Title: Rat kidney phosphorylation sites after 3 weeks of cyclosporine A versus saline

Wistar rats were given cyclosporine A or saline continuously for 3 weeks by subcutaneous osmotic minipump, a regimen that models the chronic kidney injury caused by calcineurin inhibitors in transplant patients. Calcineurin is a calcium-activated phosphatase, so its inhibition tends to raise phosphorylation at its substrate sites. Phosphopeptides were enriched from whole-kidney digests, and each row is a single phosphorylated residue.

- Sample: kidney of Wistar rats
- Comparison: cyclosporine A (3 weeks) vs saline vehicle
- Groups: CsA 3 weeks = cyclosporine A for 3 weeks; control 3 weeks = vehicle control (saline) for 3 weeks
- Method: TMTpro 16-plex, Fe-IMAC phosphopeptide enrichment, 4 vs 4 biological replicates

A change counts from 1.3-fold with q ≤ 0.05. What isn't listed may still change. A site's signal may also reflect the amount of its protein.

Of 11427 phosphorylation sites compared, 68 were higher and 32 lower in “CsA 3 weeks” than in “control 3 weeks”.

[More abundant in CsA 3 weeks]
Gene name,Residue,Accession,Description,Fold change
Inpp5f,S1067,D3ZKG7,Inositol polyphosphate-5-phosphatase F,5.2-fold
Tsc22d4,S165,Q3B8N7,TSC22 domain family protein 4,4.9-fold
Mia2,S545,A0A0G2KA58,MIA SH3 domain ER export factor 2,4.3-fold
Pi4ka,S250,O08662,Phosphatidylinositol 4-kinase alpha,3.3-fold
Slc51b,S87,D3ZYJ2,SLC51 subunit beta,3.3-fold
Cgnl1,S112,D4A3V5,Cingulin-like 1,3.1-fold
Pi4ka,S1430,O08662,Phosphatidylinositol 4-kinase alpha,2.9-fold
Itpkc,S211,Q80ZG2,Inositol-trisphosphate 3-kinase C,2.7-fold
Nfatc3,S241,A0A0G2JTY4,Nuclear factor of activated T-cells 3,2.7-fold
Mia2,S514,A0A0G2KA58,MIA SH3 domain ER export factor 2,2.6-fold
Lmod1,S503,A0A0G2K0D3,Leiomodin-1,2.5-fold
Sh3tc1,S259,D3ZLQ9,SH3 domain and tetratricopeptide repeats 1,2.4-fold
Sik3,S616,M0RD40,Serine/threonine-protein kinase SIK3,2.3-fold
Trappc12,S232,D3ZE49,Trafficking protein particle complex subunit 12,2.3-fold
Flnb,S932,D4A8D5,Filamin B,2.3-fold
Wnk1,S1007,Q9JIH7,Serine/threonine-protein kinase WNK1,2.2-fold
Hspa12b,T42,D3ZVM5,Heat shock protein family A (Hsp70) member 12B,2.2-fold
Ahnak,S4960,A0A0G2JUA5,AHNAK nucleoprotein,2.1-fold
Araf,S186,P14056,Serine/threonine-protein kinase A-Raf,2.1-fold
Limch1,S758,F1M392,LIM and calponin homology domains 1,1.9-fold
Slc4a4,S1069,Q9JI66,Electrogenic sodium bicarbonate cotransporter 1,1.9-fold
Crtc2,S433,Q3LRZ1,CREB-regulated transcription coactivator 2,1.9-fold
Atxn2l,S681,B3DMA1,Atxn2l protein,1.9-fold
Gab2,T621,Q9EQH1,GRB2-associated-binding protein 2,1.9-fold
Tacc2,S1770,A0A0G2K598,"Transforming, acidic coiled-coil containing protein 2",1.9-fold
Ulk1,S614,D3ZMG0,Serine/threonine-protein kinase,1.9-fold
Tpr,S2152,F1MA98,Nucleoprotein TPR,1.9-fold
Cald1,S135,Q62736,Non-muscle caldesmon,1.8-fold
Slc9a1,S606,P26431,Sodium/hydrogen exchanger 1,1.8-fold
Rap1gap,S574,F1LV89,Rap1 GTPase-activating protein,1.8-fold
Dph1,S418,B2RYK2,2-(3-amino-3-carboxypropyl)histidine synthase subunit 1,1.7-fold
M0R970,S71,M0R970,,1.7-fold
Cabin1,T1927,O88480,Calcineurin-binding protein cabin-1,1.7-fold
Adcy9,S688,M0R5U4,Adenylate cyclase type 9,1.7-fold
Hivep2,S2038,Q00900,Human immunodeficiency virus type I enhancer-binding protein 2 homolog,1.7-fold
Trappc12,S236,D3ZE49,Trafficking protein particle complex subunit 12,1.7-fold
Rasal2,S163,A0A0G2JTA7,RAS protein activator like 2,1.6-fold
Rgs3,S777,P49797,Regulator of G-protein signaling 3,1.6-fold
Tsc22d4,S258,Q3B8N7,TSC22 domain family protein 4,1.6-fold
Thrap3,S264,Q5M7V8,Thyroid hormone receptor-associated protein 3,1.6-fold
Eif2ak3,S713,Q9Z1Z1,Eukaryotic translation initiation factor 2-alpha kinase 3,1.6-fold
Map3k11,S796,Q66HA1,Mitogen-activated protein kinase kinase kinase 11,1.5-fold
Ophn1,S652,P0CAX5,Oligophrenin-1,1.5-fold
Phactr2,S457,P62025,Phosphatase and actin regulator,1.5-fold
Zfp292,T2523,D3ZXZ1,Zinc finger protein 292,1.5-fold
Nfatc3,S166,A0A0G2JTY4,Nuclear factor of activated T-cells 3,1.5-fold
Snx2,S119,B2RYP4,Sorting nexin-2,1.5-fold
Vgll4,S58,Q5BJP0,,1.5-fold
Tfe3,S552,D3ZAW6,Transcription factor binding to IGHM enhancer 3,1.5-fold
Rpl34,S12,B2RZD4,60S ribosomal protein L34,1.5-fold
Sowahc,S207,M0R7U6,,1.5-fold
Ncor2,S1024,D3ZXN9,Nuclear receptor corepressor 2,1.5-fold
Map3k3,S355,B5DF98,,1.5-fold
Eif4g3,S490,A0A0G2JY73,"Eukaryotic translation initiation factor 4 gamma, 3",1.5-fold
Tmf1,T929,A0A0G2JZ48,TATA element modulatory factor 1,1.4-fold
Cgnl1,S261,D4A3V5,Cingulin-like 1,1.4-fold
Slc9a1,S609,P26431,Sodium/hydrogen exchanger 1,1.4-fold
Tnks1bp1,S757,D3ZF26,Tankyrase 1 binding protein 1,1.4-fold
Usp19,S283,Q6J1Y9,Ubiquitin carboxyl-terminal hydrolase,1.4-fold
Pitpnm1,S663,Q5U2N3,Membrane-associated phosphatidylinositol transfer protein 1,1.4-fold
Ahnak,S4684,A0A0G2JUA5,AHNAK nucleoprotein,1.4-fold
Pdlim4,S130,P36202,PDZ and LIM domain protein 4,1.4-fold
Srcap,S1789,M0R750,Snf2-related CREBBP activator protein,1.4-fold
Add1,T614,Q63028,Alpha-adducin,1.4-fold
Slc9a1,S603,P26431,Sodium/hydrogen exchanger 1,1.3-fold
Pitpnm1,S621,Q5U2N3,Membrane-associated phosphatidylinositol transfer protein 1,1.3-fold
Rnf31,S431,E9PU29,RBR-type E3 ubiquitin transferase,1.3-fold
Ankrd17,S2322,A0A0G2JVW3,Ankyrin repeat domain-containing protein 17,1.3-fold

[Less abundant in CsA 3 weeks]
Gene,Residue,Accession,Description,Fold change
Slc8a1,S282,Q01728,Sodium/calcium exchanger 1,2.6-fold
Calb1,S232,P07171,Calbindin,2.4-fold
Chga,S352,Q5PPG5,Chromogranin-A,2.3-fold
Bri3bp,S250,Q5U3Z5,Bri3 binding protein,2.1-fold
Stac,S189,F1M107,SH3 and cysteine-rich domain-containing protein,1.9-fold
Emcn,S226,Q6AY82,Endomucin,1.9-fold
Itprid2,S151,D3ZLC3,ITPR interacting domain containing 2,1.8-fold
Dennd4b,S732,F1LTT7,DENN domain containing 4B,1.7-fold
Gab2,S623,Q9EQH1,GRB2-associated-binding protein 2,1.7-fold
Carhsp1,S30,Q9WU49,Calcium-regulated heat stable protein 1,1.7-fold
Emcn,T212,Q6AY82,Endomucin,1.7-fold
Ocln,S2,Q6P6T5,Occludin,1.6-fold
Kcnj16,S363,P52191,Inward rectifier potassium channel 16,1.6-fold
Mark1,S382,O08678,Serine/threonine-protein kinase MARK1,1.6-fold
Ppfia1,S765,A0A0G2K3L9,Liprin-alpha-4,1.6-fold
Atp1a1,S484,P06685,Sodium/potassium-transporting ATPase subunit alpha-1,1.5-fold
Gclm,S103,P48508,Glutamate--cysteine ligase regulatory subunit,1.5-fold
Atp2b4,S328,Q64542,Plasma membrane calcium-transporting ATPase 4,1.5-fold
Nherf1,S214,Q9JJ19,Na(+)/H(+) exchange regulatory cofactor NHE-RF1,1.5-fold
Akt1s1,S248,D3ZH75,AKT1 substrate 1,1.5-fold
Nfatc4,S272,D3Z9H7,"Nuclear factor of activated T-cells, cytoplasmic 4",1.4-fold
Slc25a5,T84,Q09073,ADP/ATP translocase 2,1.4-fold
Rem1,S18,Q4KLY1,,1.4-fold
Pappa,Y767,D3ZNQ7,,1.4-fold
Slc8a1,S389,Q01728,Sodium/calcium exchanger 1,1.4-fold
Polq,Y1043,D4A628,DNA polymerase theta,1.4-fold
Cndp2,T295,Q6Q0N1,Cytosolic non-specific dipeptidase,1.4-fold
Slc5a12,T481,F1LWL8,Solute carrier family 5 member 12,1.4-fold
Shmt1,S657,Q6TXG7,Serine hydroxymethyltransferase,1.4-fold
Sdc4,S183,P34901,Syndecan-4,1.3-fold
Prkg2,S92,Q64595,cGMP-dependent protein kinase 2,1.3-fold
Pgm1,T507,Q499Q4,Phosphoglucomutase-1,1.3-fold

Increased sites include Nfatc3 S241 on a calcineurin-regulated transcription factor, and sites on the phosphoinositide enzymes Inpp5f, Pi4ka and Itpkc. Decreases include sites on the calcium-handling proteins Slc8a1 and calbindin, found in the distal nephron, and on the endothelial glycoprotein endomucin. Site levels are not corrected for protein amount, so a change can partly reflect altered abundance or loss of a cell type.